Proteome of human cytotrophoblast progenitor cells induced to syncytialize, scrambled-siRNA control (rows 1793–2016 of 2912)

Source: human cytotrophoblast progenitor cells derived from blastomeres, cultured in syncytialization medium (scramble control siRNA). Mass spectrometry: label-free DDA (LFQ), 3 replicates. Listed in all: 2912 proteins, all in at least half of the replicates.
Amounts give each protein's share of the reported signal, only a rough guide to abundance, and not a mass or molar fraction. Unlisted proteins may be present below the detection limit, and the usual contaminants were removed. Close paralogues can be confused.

Estradiol 17-beta-dehydrogenase 11 (HSD17B11): 57 ppm; Hydroxymethylglutaryl-CoA synthase, cytoplasmic (HMGCS1): 57 ppm; Testin (TES): 56 ppm; Haloacid dehalogenase-like hydrolase domain-containing 5 (HDHD5): 56 ppm; Nicastrin (NCSTN): 56 ppm; N-terminal kinase-like protein (SCYL1): 56 ppm; Centrin-2 (CETN2): 56 ppm; Sialate O-acetylesterase (SIAE): 56 ppm; Sorting nexin-5 (SNX5): 56 ppm; Ubiquitin/ISG15-conjugating enzyme E2 L6 (UBE2L6): 56 ppm; V-type proton ATPase subunit E 1 (ATP6V1E1): 56 ppm; Core-binding factor subunit beta (CBFB): 56 ppm; GPI-anchor transamidase component PIGS (PIGS): 56 ppm; Chaperone Ric-8A (RIC8A): 56 ppm; Thioredoxin-related transmembrane protein 4 (TMX4): 56 ppm; Sorting nexin-18 (SNX18): 56 ppm; Isoamyl acetate-hydrolyzing esterase 1 homolog (IAH1): 56 ppm; Histone-arginine methyltransferase CARM1 (CARM1): 56 ppm; Rabankyrin-5 (ANKFY1): 56 ppm.
Histone deacetylase 2 (HDAC2): 55 ppm; Ras-related protein Rab-35 (RAB35): 55 ppm; Paxillin (PXN): 55 ppm; Helicase MOV-10 (MOV10): 55 ppm; HBS1-like protein (HBS1L): 55 ppm; Palmitoyl-protein thioesterase 1 (PPT1): 55 ppm; Phosphoribosylformylglycinamidine synthase (PFAS): 55 ppm; Ras-related protein Rab-21 (RAB21): 55 ppm; Receptor-interacting serine/threonine-protein kinase 1 (RIPK1): 55 ppm; Glycogen [starch] synthase, muscle (GYS1): 55 ppm; Ataxin-2 (ATXN2): 55 ppm; NAD(+) hydrolase SARM1 (SARM1): 55 ppm; Derlin-1 (DERL1): 55 ppm, seen in 2 of 3; Chromobox protein homolog 1 (CBX1): 55 ppm; Pyruvate dehydrogenase protein X component, mitochondrial (PDHX): 55 ppm; Acetyl-coenzyme A synthetase, cytoplasmic (ACSS2): 55 ppm; Splicing factor 1 (SF1): 55 ppm; Beta-glucuronidase (GUSB): 54 ppm; Uridine 5'-monophosphate synthase (UMPS): 54 ppm.
ADP/ATP translocase 1 (SLC25A4): 54 ppm; Bcl-2-like protein 13 (BCL2L13): 54 ppm; Serine/threonine-protein phosphatase 6 catalytic subunit (PPP6C): 54 ppm; 5'-AMP-activated protein kinase catalytic subunit alpha-1 (PRKAA1): 54 ppm; Type-1 angiotensin II receptor-associated protein (AGTRAP): 54 ppm; Ubiquilin-2 (UBQLN2): 54 ppm; Monofunctional C1-tetrahydrofolate synthase, mitochondrial (MTHFD1L): 54 ppm; Medium-chain acyl-CoA ligase ACSF2, mitochondrial (ACSF2): 54 ppm; 5'(3')-deoxyribonucleotidase, cytosolic type (NT5C): 54 ppm; AMP deaminase 2 (AMPD2): 54 ppm; Programmed cell death protein 4 (PDCD4): 54 ppm; Translation initiation factor eIF2B subunit alpha (EIF2B1): 53 ppm; V-type proton ATPase subunit D (ATP6V1D): 53 ppm; Peroxisomal acyl-coenzyme A oxidase 1 (ACOX1): 53 ppm; ELKS/Rab6-interacting/CAST family member 1 (ERC1): 53 ppm; Four and a half LIM domains protein 3 (FHL3): 53 ppm; Mitochondrial import inner membrane translocase subunit TIM50 (TIMM50): 53 ppm; Pyridoxal-dependent decarboxylase domain-containing protein 1 (PDXDC1): 53 ppm; EPM2A-interacting protein 1 (EPM2AIP1): 53 ppm.
Tubulin--tyrosine ligase-like protein 12 (TTLL12): 53 ppm; NADH dehydrogenase [ubiquinone] 1 alpha subcomplex assembly factor 2 (NDUFAF2): 53 ppm; Myb-binding protein 1A (MYBBP1A): 53 ppm; Protein transport protein Sec16A (SEC16A): 53 ppm; RNA-binding protein 25 (RBM25): 53 ppm; Rho-associated protein kinase 1 (ROCK1): 53 ppm; Leucine-rich repeat flightless-interacting protein 1 (LRRFIP1): 53 ppm; MOB-like protein phocein (MOB4): 53 ppm; Coiled-coil domain-containing protein 124 (CCDC124): 53 ppm; Lanosterol 14-alpha demethylase (CYP51A1): 53 ppm; Mitochondrial import inner membrane translocase subunit Tim23 (TIMM23/TIMM23B): 53 ppm; Rab3 GTPase-activating protein catalytic subunit (RAB3GAP1): 53 ppm; GPI-anchor transamidase component GPAA1 (GPAA1): 52 ppm; BAG family molecular chaperone regulator 3 (BAG3): 52 ppm; Zinc finger protein-like 1 (ZFPL1): 52 ppm; Treacle protein (TCOF1): 52 ppm; CB1 cannabinoid receptor-interacting protein 1 (CNRIP1): 52 ppm; RUN and FYVE domain-containing protein 1 (RUFY1): 52 ppm; Protein Hook homolog 3 (HOOK3): 52 ppm.
N-myc-interactor (NMI): 52 ppm; Ubiquitin carboxyl-terminal hydrolase 7 (USP7): 52 ppm; Protein MEMO1 (MEMO1): 52 ppm; Ribulose-phosphate 3-epimerase (RPE): 52 ppm; Transmembrane protein 87A (TMEM87A): 52 ppm; Dynamin-like GTPase OPA1, mitochondrial (OPA1): 52 ppm; Nucleoporin SEH1 (SEH1L): 52 ppm; Protein enabled homolog (ENAH): 52 ppm; Cdc42-interacting protein 4 (TRIP10): 52 ppm; CD166 antigen (ALCAM): 52 ppm; E3 ubiquitin-protein ligase UBR4 (UBR4): 52 ppm; U5 small nuclear ribonucleoprotein 200 kDa helicase (SNRNP200): 52 ppm; mRNA export factor RAE1 (RAE1): 52 ppm; Syntaxin-5 (STX5): 51 ppm; Fibrillin-2 (FBN2): 51 ppm; Lactadherin (MFGE8): 51 ppm; Reticulophagy regulator 3 (RETREG3): 51 ppm; Vascular cell adhesion protein 1 (VCAM1): 51 ppm; Glutaredoxin-1 (GLRX): 51 ppm.
Serine/arginine-rich splicing factor 5 (SRSF5): 51 ppm; Beta-mannosidase (MANBA): 51 ppm; Calcium uniporter protein, mitochondrial (MCU): 51 ppm; YTH domain-containing family protein 3 (YTHDF3): 51 ppm; Exportin-7 (XPO7): 51 ppm; Cdc42 effector protein 1 (CDC42EP1): 51 ppm; Secernin-2 (SCRN2): 51 ppm; FERM, ARHGEF and pleckstrin domain-containing protein 1 (FARP1): 51 ppm; Methionine-R-sulfoxide reductase B3 (MSRB3): 51 ppm; Contactin-associated protein 1 (CNTNAP1): 50 ppm; Coiled-coil domain-containing protein 50 (CCDC50): 50 ppm; RNA-binding protein 4 (RBM4/RBM4B): 50 ppm; Uncharacterized protein C1orf198 (C1orf198): 50 ppm; Ribosomal protein eL22-like (RPL22L1): 50 ppm, seen in 2 of 3; ATP-dependent RNA helicase DDX42 (DDX42): 50 ppm; Integrin alpha-2 (ITGA2): 50 ppm; Cytochrome c oxidase subunit NDUFA4 (NDUFA4): 50 ppm, seen in 2 of 3; Leucyl-cystinyl aminopeptidase (LNPEP): 50 ppm; Interferon-induced GTP-binding protein Mx1 (MX1): 50 ppm.
Glycogen synthase kinase-3 beta (GSK3B): 50 ppm; NEDD8-activating enzyme E1 regulatory subunit (NAE1): 50 ppm; cGMP-dependent protein kinase 1 (PRKG1): 50 ppm; Cellular retinoic acid-binding protein 2 (CRABP2): 50 ppm, seen in 2 of 3; Phosphopentomutase (PGM2): 50 ppm; Signal transducer and activator of transcription 6 (STAT6): 50 ppm; Actin-related protein 10 (ACTR10): 50 ppm; Importin subunit alpha-5 (KPNA1): 50 ppm; Thymocyte nuclear protein 1 (THYN1): 50 ppm; Exocyst complex component 4 (EXOC4): 50 ppm; Histone H1.0 (H1-0): 50 ppm; Protein disulfide isomerase CRELD2 (CRELD2): 50 ppm; Ragulator complex protein LAMTOR5 (LAMTOR5): 49 ppm; Transmembrane protein 263 (TMEM263): 49 ppm; m7GpppX diphosphatase (DCPS): 49 ppm; Plakophilin-2 (PKP2): 49 ppm; Serine/threonine-protein phosphatase PGAM5, mitochondrial (PGAM5): 49 ppm, seen in 2 of 3; Ribose-phosphate pyrophosphokinase 2 (PRPS2): 49 ppm; Probable cytosolic iron-sulfur protein assembly protein CIAO1 (CIAO1): 49 ppm.
Nuclear pore complex protein Nup107 (NUP107): 49 ppm; LIM and cysteine-rich domains protein 1 (LMCD1): 49 ppm; Collagen alpha-1(IV) chain (COL4A1): 49 ppm; Guanine nucleotide-binding protein subunit alpha-13 (GNA13): 49 ppm; Electron transfer flavoprotein-ubiquinone oxidoreductase, mitochondrial (ETFDH): 49 ppm; Carboxypeptidase D (CPD): 49 ppm; Endoplasmic reticulum aminopeptidase 2 (ERAP2): 49 ppm; Ubiquitin-fold modifier-conjugating enzyme 1 (UFC1): 49 ppm; Isochorismatase domain-containing protein 1 (ISOC1): 49 ppm; Propionyl-CoA carboxylase alpha chain, mitochondrial (PCCA): 49 ppm; Exosome complex exonuclease RRP44 (DIS3): 49 ppm; Dolichyl-phosphate beta-glucosyltransferase (ALG5): 49 ppm; Reticulocalbin-3 (RCN3): 49 ppm; Protein mono-ADP-ribosyltransferase PARP4 (PARP4): 49 ppm; Lysosomal acid phosphatase (ACP2): 49 ppm; Casein kinase II subunit alpha' (CSNK2A2): 49 ppm; Microtubule-associated protein 1S (MAP1S): 49 ppm; Tetratricopeptide repeat protein 1 (TTC1): 49 ppm; Selenide, water dikinase 1 (SEPHS1): 49 ppm.
Actin-related protein 2/3 complex subunit 3 (ARPC3): 49 ppm; Enhancer of mRNA-decapping protein 3 (EDC3): 49 ppm; Coatomer subunit zeta-1 (COPZ1): 49 ppm; Rab3 GTPase-activating protein non-catalytic subunit (RAB3GAP2): 48 ppm; Exocyst complex component 1 (EXOC1): 48 ppm; U2 small nuclear ribonucleoprotein A' (SNRPA1): 48 ppm; Isocitrate dehydrogenase [NAD] subunit beta, mitochondrial (IDH3B): 48 ppm; ER membrane protein complex subunit 3 (EMC3): 48 ppm; Choline transporter-like protein 2 (SLC44A2): 48 ppm; Plasminogen activator inhibitor 2 (SERPINB2): 48 ppm; Thioredoxin-related transmembrane protein 2 (TMX2): 48 ppm; Serine incorporator 1 (SERINC1): 48 ppm; Ras-related protein Rab-34 (RAB34): 48 ppm; Phospholipid scramblase 3 (PLSCR3): 48 ppm; Tumor susceptibility gene 101 protein (TSG101): 48 ppm; Lethal(2) giant larvae protein homolog 1 (LLGL1): 48 ppm; Beta-2-syntrophin (SNTB2): 48 ppm; Lysophospholipid acyltransferase 5 (LPCAT3): 48 ppm; Transmembrane protein 65 (TMEM65): 48 ppm.
Phosphomevalonate kinase (PMVK): 48 ppm; Nuclear pore complex protein Nup85 (NUP85): 48 ppm; Protein transport protein Sec24B (SEC24B): 48 ppm; LEM domain-containing protein 2 (LEMD2): 48 ppm; CD82 antigen (CD82): 48 ppm; Caspase-3 (CASP3): 48 ppm; TRAF2 and NCK-interacting protein kinase (TNIK/MINK1): 48 ppm; Nectin-2 (NECTIN2): 48 ppm; Torsin-1A-interacting protein 2 (TOR1AIP2): 48 ppm, seen in 2 of 3; L-aminoadipate-semialdehyde dehydrogenase-phosphopantetheinyl transferase (AASDHPPT): 47 ppm; Rho-associated protein kinase 2 (ROCK2): 47 ppm; Mitochondrial glutamate carrier 1 (SLC25A22): 47 ppm; V-type proton ATPase subunit d 1 (ATP6V0D1): 47 ppm; Ragulator complex protein LAMTOR3 (LAMTOR3): 47 ppm; Rho GTPase-activating protein 17 (ARHGAP17): 47 ppm; SWI/SNF complex subunit SMARCC2 (SMARCC2): 47 ppm; Acyl-CoA 6-desaturase (FADS2): 47 ppm; WD repeat-containing protein 18 (WDR18): 47 ppm; Na(+)/H(+) exchange regulatory cofactor NHE-RF1 (NHERF1): 47 ppm.
Intermembrane lipid transfer protein VPS13C (VPS13C): 47 ppm; Superkiller complex protein 2 (SKIC2): 47 ppm; Glutamate--cysteine ligase catalytic subunit (GCLC): 46 ppm; Oxysterol-binding protein-related protein 3 (OSBPL3): 46 ppm; Ubiquitin-like-conjugating enzyme ATG3 (ATG3): 46 ppm; Protein YIF1B (YIF1B): 46 ppm; 5'-nucleotidase domain-containing protein 2 (NT5DC2): 46 ppm; Mannose-6-phosphate isomerase (MPI): 46 ppm; Unconventional myosin-Ie (MYO1E): 46 ppm; E3 ubiquitin-protein ligase CHIP (STUB1): 46 ppm; Alpha-mannosidase 2 (MAN2A1): 46 ppm; V-type proton ATPase subunit H (ATP6V1H): 46 ppm; RNA cytosine C(5)-methyltransferase NSUN2 (NSUN2): 46 ppm; SUN domain-containing protein 2 (SUN2): 46 ppm; ERI1 exoribonuclease 3 (ERI3): 46 ppm; Protein PRRC2C (PRRC2C): 46 ppm; COP9 signalosome complex subunit 4 (COPS4): 46 ppm; Metaxin-1 (MTX1): 46 ppm; F-box-like/WD repeat-containing protein TBL1XR1 (TBL1XR1/TBL1X): 46 ppm.
Dual specificity protein phosphatase 3 (DUSP3): 46 ppm; RNA binding protein fox-1 homolog 2 (RBFOX2/RBFOX1): 46 ppm; DNA-directed RNA polymerases I, II, and III subunit RPABC3 (POLR2H): 46 ppm; Endonuclease domain-containing 1 protein (ENDOD1): 46 ppm; Periodic tryptophan protein 1 homolog (PWP1): 46 ppm; Tubulin gamma-1 chain (TUBG1/TUBG2): 46 ppm; PHD finger-like domain-containing protein 5A (PHF5A): 46 ppm; Anthrax toxin receptor 2 (ANTXR2): 45 ppm; Ephrin type-A receptor 2 (EPHA2): 45 ppm; Phosphoribosyl pyrophosphate synthase-associated protein 2 (PRPSAP2): 45 ppm; Alpha-1,3/1,6-mannosyltransferase ALG2 (ALG2): 45 ppm; Adenylate kinase 4, mitochondrial (AK4): 45 ppm; DNA fragmentation factor subunit alpha (DFFA): 45 ppm; Cadherin-13 (CDH13): 45 ppm; ADP-ribosylation factor-like protein 2 (ARL2): 45 ppm.